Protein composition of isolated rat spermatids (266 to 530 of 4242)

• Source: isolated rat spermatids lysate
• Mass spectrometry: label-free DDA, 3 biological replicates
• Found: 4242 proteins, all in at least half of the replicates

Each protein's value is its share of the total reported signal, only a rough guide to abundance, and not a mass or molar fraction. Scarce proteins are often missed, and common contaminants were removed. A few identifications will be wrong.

• Cox6c2 Cytochrome c oxidase subunit 6C-2 [P11951]; 0.072%
• Vcp Transitional endoplasmic reticulum ATPase [P46462]; 0.072%
• Sh3gl1 Endophilin-A2 [O35964]; 0.072%
• Nup50 RCG60197, isoform CRA_a [G3V7R1]; 0.071%
• Acot7 Cytosolic acyl coenzyme A thioester hydrolase [Q64559]; 0.071%
• Rars1 Arginine--tRNA ligase, cytoplasmic [P40329]; 0.071%
• Cyb5r3 NADH-cytochrome b5 reductase 3 [P20070]; 0.071%
• Rangap1 RAN GTPase-activating protein 1 [F1MAA5]; 0.071%
• Uqcrfs1 Cytochrome b-c1 complex subunit Rieske, mitochondrial [P20788]; 0.071%
• Eef1b2 Elongation factor 1-beta [A6IPG1]; 0.071%
• Sdha Succinate dehydrogenase [ubiquinone] flavoprotein subunit, mitochondrial [Q920L2]; 0.071%
• Gpd2 Glycerol-3-phosphate dehydrogenase, mitochondrial [A0A0G2K0Z7]; 0.071%
• Cul5 Cullin 5 [A0A0H2UHG3]; 0.07%
• Ropn1l Rhophilin-associated tail protein 1-like [D3ZJ62]; 0.07%
• H2bc1 Histone H2B type 1-A [Q00729]; 0.07%
• Spag4 Sperm-associated antigen 4 protein [O55034]; 0.07%
• Cdc37 Hsp90 co-chaperone Cdc37 [Q63692]; 0.069%
• LOC100360846 Proteasome subunit beta type [A0A0G2JSL0]; 0.069%
• Dctn2 Dynactin subunit 2 [A0A0G2JUC7]; 0.069%
• Lamp1 Lysosome-associated membrane glycoprotein 1 [P14562]; 0.068%
• Sil1 Nucleotide exchange factor SIL1 [Q6P6S4]; 0.068%
• Uba2 SUMO-activating enzyme subunit 2 [B1WC32]; 0.067%
• Gps1 COP9 signalosome complex subunit 1 [A0A0G2JT06]; 0.067%
• Qars1 Glutamine--tRNA ligase [Q66H61]; 0.067%
• Ccnyl1 Cyclin Y-like 1 [F1M4U0]; 0.067%
• Usp5 Ubiquitinyl hydrolase 1 [D3ZVQ0]; 0.067%
• Tomm70 Mitochondrial import receptor subunit TOM70 [Q75Q39]; 0.066%
• Asns Asparagine synthetase [glutamine-hydrolyzing] [P49088]; 0.066%
• Acly ATP-citrate synthase [A0A0G2K5E7]; 0.066%
• Rpl32 Large ribosomal subunit protein eL32 [P62912]; 0.066%
• Usp14 Ubiquitin-specific peptidase 14 [A0A0G2JVV5]; 0.066%
• Mars Methionyl-tRNA synthetase [D3Z941]; 0.066%
• Fkbp4 Peptidyl-prolyl cis-trans isomerase FKBP4 [Q9QVC8]; 0.065%
• Psmb4 Proteasome subunit beta [G3V8U9]; 0.065%
• Dnajc3 DnaJ homolog subfamily C member 3 [Q9R0T3]; 0.065%
• Hspe1 10 kDa heat shock protein, mitochondrial [P26772]; 0.065%
• Arf1 ADP-ribosylation factor 1 [P84079]; 0.065%
• Zpbp Zona pellucida binding protein [Q6AXU2]; 0.064%
• Pbp2 Phosphatidylethanolamine-binding protein 2 [M0RB80]; 0.064%
• Arcn1 Coatomer subunit delta [Q66H80]; 0.064%
• Edc4 Enhancer of mRNA-decapping protein 4 [Q3ZAV8]; 0.064%
• Gstm6 Glutathione S-transferase [B0BN47]; 0.064%
• Ppm1b Ppm1b protein [Q99ND8]; 0.064%
• Samm50 Sorting and assembly machinery component 50 homolog [Q6AXV4]; 0.064%
• Ppp5c Serine/threonine-protein phosphatase 5 [P53042]; 0.064%
• Sh3d21 SH3 domain-containing 21 [F6PUS4]; 0.064%
• Fyco1 FYVE and coiled-coil domain containing 1 (Predicted) [D3Z9D2]; 0.063%
• Rpl10a Large ribosomal subunit protein uL1 [P62907]; 0.063%
• Trim47 Similar to Tripartite motif protein 47 [D3ZA22]; 0.063%
• Psmd7 Proteasome (Prosome, macropain) 26S subunit, non-ATPase, 7 (Predicted) [D4AEH3]; 0.062%
• Pcmt1 Protein-L-isoaspartate(D-aspartate) O-methyltransferase [P22062]; 0.062%
• Lars Leucyl-tRNA synthetase [Q5PPJ6]; 0.062%
• Btaf1 B-TFIID TATA-box-binding protein-associated factor 1 [A0A0G2K1N4]; 0.062%
• Gars1 Glycine--tRNA ligase [Q5I0G4]; 0.061%
• Sugt1 Protein SGT1 homolog [B0BN85]; 0.061%
• Recql ATP-dependent DNA helicase Q1 [Q6AYJ1]; 0.061%
• Eif5 Eukaryotic translation initiation factor 5 [Q07205]; 0.061%
• Ak2 Adenylate kinase 2, mitochondrial [A0A0G2JSG6]; 0.061%
• Fuca1 Fucosidase, alpha-L-1, tissue, isoform CRA_a [A0A0G2JSJ8]; 0.061%
• Npepps Aminopeptidase [F1M9V7]; 0.06%
• Hmox2 Heme oxygenase 2 [P23711]; 0.06%
• Pdcd2l Programmed cell death 2-like [D3ZSC2]; 0.059%
• Cops3 COP9 signalosome complex subunit 3 [Q68FW9]; 0.059%
• RGD1564380 CD177 antigen-like [D3Z9W4]; 0.059%
• Tdrd7 Tudor domain-containing protein 7 [Q9R1R4]; 0.059%
• Pcnt Pericentrin [D3ZMY8]; 0.059%
• Wdr35 WD repeat-containing protein 35 [A6N6J5]; 0.059%
• Rrbp1 Ribosome-binding protein 1 [F1M853]; 0.059%
• A0A0G2QC62 60S ribosomal protein L29; 0.058%
• Hist1h2bo Histone H2B [A0A0G2JXI9]; 0.058%
• Idh3a Isocitrate dehydrogenase [F1LNF7]; 0.058%
• Dnah8 Dynein, axonemal, heavy chain 8 [F1MAM6]; 0.058%
• Psmb2 Proteasome subunit beta type-2 [P40307]; 0.058%
• Atp5f1d ATP synthase F(1) complex subunit delta, mitochondrial [P35434]; 0.058%
• Chtopl1 Chromatin target of PRMT1-like 1 [M0RDD7]; 0.057%
• Dnali1 Axonemal dynein light intermediate polypeptide 1 [Q4FZV3]; 0.057%
• Ddx4 Putative ATP-dependent RNA helicase DDX4 [H9BFH0]; 0.057%
• Tfrc Transferrin receptor protein 1 [Q99376]; 0.057%
• Rps19 Small ribosomal subunit protein eS19 [P17074]; 0.057%
• Ufd1 Ubiquitin recognition factor in ER-associated degradation protein 1 [Q9ES53]; 0.056%
• Glipr1l1 GLI pathogenesis-related 1-like 1 [D3ZI91]; 0.056%
• Copb1 Coatomer subunit beta [P23514]; 0.056%
• Pdhx Dihydrolipoamide acetyltransferase component of pyruvate dehydrogenase complex [A0A0G2JZH8]; 0.056%
• Ranbp3 RAN-binding protein 3 [M0R5Q3]; 0.056%
• Sae1 SUMO-activating enzyme subunit 1 [Q6AXQ0]; 0.055%
• Prkcsh Protein kinase C substrate 80K-H [B1WC34]; 0.055%
• Sirt2 NAD-dependent protein deacetylase sirtuin-2 [A0A0G2JWM2]; 0.055%
• Matr3 Matrin-3 [A0A0G2JSR7]; 0.055%
• Psma6 Proteasome subunit alpha type-6 [P60901]; 0.055%
• Ufl1 E3 UFM1-protein ligase 1 [B2GV24]; 0.055%
• Pgm2l1 Phosphoglucomutase 2-like 1 [D3Z955]; 0.055%
• Ptbp2 Polypyrimidine tract-binding protein 2 [Q66H20]; 0.054%
• Ift74 Intraflagellar transport 74 [Q5XIR2]; 0.054%
• Wdr62 WD repeat domain 62 [F1M5K2]; 0.054%
• Otub2 OTU deubiquitinase, ubiquitin aldehyde-binding 2 [D3ZAR8]; 0.054%
• Ppid Peptidyl-prolyl cis-trans isomerase D [Q6DGG0]; 0.054%
• Psmc5 26S proteasome regulatory subunit 8 [P62198]; 0.054%
• Rnf40 E3 ubiquitin-protein ligase BRE1B [Q8CJB9]; 0.054%
• Ndufv1 NADH dehydrogenase (Ubiquinone) flavoprotein 1 [Q5XIH3]; 0.054%
• Vcl Vinculin [A0A0G2K8V2]; 0.054%
• Acsl3 Fatty acid CoA ligase Acsl3 [Q63151]; 0.053%
• Hnrnpa2b1 Heterogeneous nuclear ribonucleoproteins A2/B1 [F1LNF1]; 0.053%
• Scfd1 Sec1 family domain-containing protein 1 [Q62991]; 0.053%
• Me1 Malic enzyme [A0A0G2K1S6]; 0.053%
• Atp6v1a ATPase H+-transporting V1 subunit A [D4A133]; 0.053%
• Coro1b Coronin [G3V940]; 0.053%
• Cops6 COP9 (Constitutive photomorphogenic) homolog, subunit 6 (Arabidopsis thaliana) (Predicted), isoform CRA_a [D3ZI16]; 0.053%
• Lap3 Cytosol aminopeptidase [Q68FS4]; 0.053%
• Dnah1 Dynein heavy chain 1, axonemal [D3ZRN8]; 0.053%
• Me2 Malic enzyme [A0A0G2K502]; 0.052%
• Tpt1 Translationally-controlled tumor protein [P63029]; 0.052%
• Crybg3 Crystallin beta-gamma domain-containing 3 [F1M8T4]; 0.052%
• Ppme1 Protein phosphatase methylesterase 1 [Q4FZT2]; 0.052%
• Cdk5rap3 CDK5 regulatory subunit associated protein 3, isoform CRA_b [Q642E3]; 0.052%
• Dnph1 5-hydroxymethyl-dUMP N-hydrolase [O35820]; 0.052%
• Ehd1 EH domain-containing protein 1 [Q641Z6]; 0.052%
• Actr10 ARP10 actin-related protein 10 homolog (S. cerevisiae) [Q5M9F7]; 0.052%
• Stom RCG45489, isoform CRA_a [Q5XI04]; 0.052%
• Gclm Glutamate--cysteine ligase regulatory subunit [P48508]; 0.051%
• Impa1 Inositol monophosphatase 1 [F1M978]; 0.051%
• Copg2 Coatomer subunit gamma [A0A0H2UHV9]; 0.051%
• Eif3c Eukaryotic translation initiation factor 3 subunit C [B5DFC8]; 0.051%
• Aldh2 Aldehyde dehydrogenase, mitochondrial [P11884]; 0.051%
• Get3 ATPase Get3 [G3V9T7]; 0.051%
• A0A0G2K5A4 Uncharacterized protein; 0.051%
• Atl1 Atlastin-1 [Q6PST4]; 0.05%
• LOC100910017 Uncharacterized protein [D3ZX87]; 0.05%
• Pcna Proliferating cell nuclear antigen [P04961]; 0.05%
• Adam3a ADAM metallopeptidase domain 3A [A0A0G2JX23]; 0.05%
• Acat1 Acetyl-CoA acetyltransferase, mitochondrial [P17764]; 0.05%
• Psma2 Proteasome subunit alpha type-2 [P17220]; 0.05%
• Vps35 VPS35 retromer complex component [G3V8A5]; 0.05%
• LOC103690005 RCG53953, isoform CRA_a [Q1RP74]; 0.05%
• Ap1g1 Adaptor-related protein complex 1, gamma 1 subunit, isoform CRA_b [B2RYN6]; 0.05%
• Dnah7 Dynein heavy chain 7, axonemal [A0A0G2JYD0]; 0.05%
• Sord Sorbitol dehydrogenase [P27867]; 0.05%
• Nae1 NEDD8-activating enzyme E1 regulatory subunit [A1L122]; 0.05%
• Gdi2 Rab GDP dissociation inhibitor beta [P50399]; 0.05%
• Ddhd1 DDHD domain containing 1 [Q3ZAU5]; 0.05%
• Rpl26 60S ribosomal protein L26 [G3V6I9]; 0.05%
• Sec22b Vesicle-trafficking protein SEC22b [Q4KM74]; 0.05%
• Akr1e2 1,5-anhydro-D-fructose reductase [Q5U1Y4]; 0.05%
• Tf Serotransferrin [A0A0G2QC06]; 0.049%
• Usp47 Ubiquitin-specific peptidase 47 [F1MAA1]; 0.049%
• Srsf3 RCG61099, isoform CRA_b [A0A0U1RRV7]; 0.049%
• Eif4g2 Eukaryotic translation initiation factor 4, gamma 2 [F1LN59]; 0.049%
• Kif3b Kinesin-like protein [D3ZI07]; 0.049%
• Ftl1 Ferritin light chain 1 [P02793]; 0.048%
• Acsl6 Long-chain-fatty-acid--CoA ligase 6 [P33124]; 0.048%
• Ddx25 ATP-dependent RNA helicase DDX25 [Q68G14]; 0.048%
• Gpi Glucose-6-phosphate isomerase [Q6P6V0]; 0.048%
• Nmt1 Glycylpeptide N-tetradecanoyltransferase 1 [Q8K1Q0]; 0.048%
• Mydgf Myeloid-derived growth factor [M0R3V4]; 0.048%
• Sepsecs O-phosphoseryl-tRNA(Sec) selenium transferase [B2GV97]; 0.048%
• Ahsa1 Activator of Hsp90 ATPase activity 1 [B0BN63]; 0.048%
• Erp29 Endoplasmic reticulum resident protein 29 [P52555]; 0.047%
• Lman2 Lectin, mannose-binding 2 [B0BNG3]; 0.047%
• Hdgfl1 Hepatoma derived growth factor-like 1 [Q5RKK8]; 0.047%
• Hibadh 3-hydroxyisobutyrate dehydrogenase, mitochondrial [P29266]; 0.047%
• Stk31 Serine threonine kinase 31 [A0A0G2JWJ2]; 0.047%
• Tdrd6 Tudor domain-containing 6 [D3ZXQ5]; 0.046%
• Elob Elongin-B [P62870]; 0.046%
• Hnrnpk Heterogeneous nuclear ribonucleoprotein K [P61980]; 0.046%
• Gstm1 Glutathione S-transferase Mu 1 [P04905]; 0.046%
• Uqcrb Cytochrome b-c1 complex subunit 7 [B2RYS2]; 0.046%
• Fasn Fatty acid synthase [P12785]; 0.046%
• Hint1 Adenosine 5'-monophosphoramidase HINT1 [P62959]; 0.046%
• Rtn3 Reticulon [A0A0H2UHX1]; 0.045%
• Eif3e Eukaryotic translation initiation factor 3 subunit E [Q641X8]; 0.045%
• Lmnb1 Lamin-B1 [G3V7U4]; 0.045%
• Ccdc91 Coiled-coil domain-containing protein 91 [Q6AY97]; 0.045%
• Pabpc6 Polyadenylate-binding protein [B5DF80]; 0.045%
• Ipo9 Importin 9 [D4A857]; 0.045%
• Wdr19 WD repeat domain 19 [F1LV01]; 0.045%
• Camk4 Calcium/calmodulin-dependent protein kinase type IV [P13234]; 0.045%
• Pdcd5 Programmed cell death protein 5-like [D4ADF5]; 0.045%
• Nup210l Nucleoporin 210-like [D3Z8Z6]; 0.044%
• Tmx4 Thioredoxin domain containing 13 [G3V912]; 0.044%
• Ndufa9 NADH dehydrogenase [ubiquinone] 1 alpha subcomplex subunit 9, mitochondrial [Q5BK63]; 0.044%
• Ciapin1 Anamorsin [Q5XID1]; 0.043%
• Vcpip1 Deubiquitinating protein VCPIP1 [Q8CF97]; 0.043%
• Por NADPH--cytochrome P450 reductase [P00388]; 0.043%
• Rab1A Ras-related protein Rab-1A [Q6NYB7]; 0.043%
• Dnm1l Dynamin-1-like protein [O35303]; 0.043%
• Cad Carbamoyl-phosphate synthetase 2, aspartate transcarbamylase, and dihydroorotase [D4A8A0]; 0.043%
• Iars Isoleucine-tRNA synthetase (Predicted) [F1LS86]; 0.043%
• Snx3 Sorting nexin-3 [Q5U211]; 0.043%
• Prdx5 Peroxiredoxin 5, isoform CRA_c [A0A0G2JSS8]; 0.043%
• Cacybp Calcyclin-binding protein [Q6AYK6]; 0.043%
• Traf3ip1 TRAF3-interacting protein 1 [A0A0G2JWM5]; 0.043%
• Prkar1a cAMP-dependent protein kinase type I-alpha regulatory subunit [P09456]; 0.043%
• Cops5 COP9 signalosome subunit 5 [F7EUU4]; 0.043%
• Rab14 RAB14, member RAS oncogene family [B0BMW0]; 0.043%
• Srrm2 Serine/arginine repetitive matrix 2 [A0A0G2K2M9]; 0.043%
• Ppp2r1b Serine/threonine-protein phosphatase 2A 65 kDa regulatory subunit A beta isoform [Q4QQT4]; 0.043%
• Dync1li2 Cytoplasmic dynein 1 light intermediate chain 2 [Q62698]; 0.042%
• Farsb Phenylalanyl-tRNA synthetase, beta subunit [Q68FT7]; 0.042%
• Rtn4 Reticulon [F1LQN3]; 0.042%
• Ppp4r1 Serine/threonine-protein phosphatase 4 regulatory subunit 1 [F1LRK9]; 0.042%
• Rpl18a Large ribosomal subunit protein eL20 [P62718]; 0.042%
• Actl7b Actin-like protein 7B [Q4QR76]; 0.042%
• Ubr4 E3 ubiquitin-protein ligase UBR4 [A0A0G2JU89]; 0.042%
• Rps25 40S ribosomal protein S25 [A0A0H2UHU0]; 0.042%
• Rsph9 Radial spoke head 9 homolog [A0A0G2KAI9]; 0.042%
• Aars1 Alanine--tRNA ligase, cytoplasmic [P50475]; 0.042%
• Rps27a RCG23287, isoform CRA_a [Q6PED0]; 0.042%
• Kif3a Kinesin-like protein [F1LQZ3]; 0.041%
• Ndufa12 NADH dehydrogenase [ubiquinone] 1 alpha subcomplex subunit 12 [F1LXA0]; 0.041%
• Cisd3 CDGSH iron sulfur domain 3 [A0A0G2JW34]; 0.041%
• Uba3 NEDD8-activating enzyme E1 catalytic subunit [Q99MI7]; 0.041%
• Bzw1 Basic leucine zipper and W2 domain-containing protein 1 [BZW1_RAT]; 0.041%
• Eif3a Eukaryotic translation initiation factor 3 subunit A [Q1JU68]; 0.041%
• Psmb7 Proteasome subunit beta type-7 [Q9JHW0]; 0.041%
• Ccs Copper chaperone for superoxide dismutase [Q9JK72]; 0.04%
• Shmt1 Serine hydroxymethyltransferase [Q6TXG7]; 0.04%
• Cnot1 CCR4-NOT transcription complex, subunit 1 [G3V7M0]; 0.04%
• Phyhipl Phytanoyl-CoA hydroxylase-interacting protein-like [Q6AYN4]; 0.04%
• Ap1b1 AP complex subunit beta [A0A0G2K2V2]; 0.04%
• Spcs2 Signal peptidase complex subunit 2 [D3ZD11]; 0.04%
• Tpm3 Tropomyosin alpha-3 chain [Q63610]; 0.039%
• RGD1306148 Ecm29 proteasome adaptor and scaffold [F1M446]; 0.039%
• Ckap5 Cytoskeleton-associated protein 5 [F1M949]; 0.039%
• Atp5pd ATP synthase peripheral stalk subunit d, mitochondrial [P31399]; 0.039%
• Naa15 N(alpha)-acetyltransferase 15, NatA auxiliary subunit [D3ZD89]; 0.039%
• Spesp1 Sperm equatorial segment protein 1 [A0JPP4]; 0.039%
• Gstm2 Glutathione S-transferase [B6DYQ2]; 0.039%
• Sec23ip RCG40648, isoform CRA_b [G3V8Q8]; 0.039%
• Ap2a1 Adaptor protein complex AP-2, alpha 1 subunit (Predicted) [D3ZUY8]; 0.039%
• Gapdhs Glyceraldehyde-3-phosphate dehydrogenase, testis-specific [Q9ESV6]; 0.039%
• Sdhb Succinate dehydrogenase [ubiquinone] iron-sulfur subunit, mitochondrial [P21913]; 0.039%
• OSCP1 Organic solute carrier protein 1 [A7VLG3]; 0.039%
• Gmfb Glia maturation factor beta [Q63228]; 0.039%
• Nudt9 ADP-ribose pyrophosphatase, mitochondrial [Q5XIG0]; 0.038%
• Stx12 Syntaxin-12 [A0A0G2JVB6]; 0.038%
• Ms4a14 Membrane spanning 4-domains A14 [G3V955]; 0.038%
• Rpl19 Large ribosomal subunit protein eL19 [P84100]; 0.038%
• Tuba8 Tubulin alpha-8 chain [Q6AY56]; 0.038%
• Psmb3 Proteasome subunit beta type-3 [P40112]; 0.038%
• Strada STE20-related kinase adapter protein alpha [F1M341]; 0.038%
• Ywhaq 14-3-3 protein theta [P68255]; 0.038%
• Dnajc7 Cytoplasmic CAR retention protein [Q75N36]; 0.038%
• Tex33 LOC686841 protein [Q6AY51]; 0.038%
• Idh1 Isocitrate dehydrogenase [NADP] cytoplasmic [P41562]; 0.038%
• Eif3f Eukaryotic translation initiation factor 3 subunit F [D4AC36]; 0.038%
• Wars Tryptophan--tRNA ligase, cytoplasmic [F8WFH8]; 0.037%
• Shroom3 Shroom family member 3 [F1LP26]; 0.037%
• Ywhab 14-3-3 protein beta/alpha [P35213]; 0.037%
• Psmd14 Proteasome (Prosome, macropain) 26S subunit, non-ATPase, 14 [Q4V8E2]; 0.037%
• Pafah1b3 Platelet-activating factor acetylhydrolase IB subunit alpha1 [O35263]; 0.037%
• Dync1li1 Cytoplasmic dynein 1 light intermediate chain 1 [Q9QXU8]; 0.037%
• Ap1m1 AP-1 complex subunit mu-1 [Q32Q06]; 0.037%
• Pacs1 Phosphofurin acidic cluster sorting protein 1 [F1LPG3]; 0.037%
• Atxn2l Ataxin 2-like [B3DMA1]; 0.037%
• Pfas Uncharacterized protein [A0A0G2JTN4]; 0.036%
• Cbwd1 COBW domain-containing protein 1 [CBWD1_RAT]; 0.036%
• Abce1 ATP-binding cassette subfamily E member 1 [D3ZD23]; 0.036%
• Rack1 Small ribosomal subunit protein RACK1 [P63245]; 0.036%
• Picalm Phosphatidylinositol binding clathrin assembly protein, isoform CRA_a [A0A0G2JTT2]; 0.036%
• Sh3glb1 Endophilin-B1 [Q6AYE2]; 0.036%
• Etf1 Eukaryotic peptide chain release factor subunit 1 [Q5U2Q7]; 0.036%
• Adad1 Adenosine deaminase domain-containing protein 1 [Q3KR54]; 0.036%
• Cenpf Centromere protein F [E9PT83]; 0.036%
• Lypla1 Acyl-protein thioesterase 1 [P70470]; 0.036%
• Dync1i2 Cytoplasmic dynein 1 intermediate chain 2 [Q62871]; 0.036%
• Golgb1 Golgin B1 [A0A0G2JWG6]; 0.036%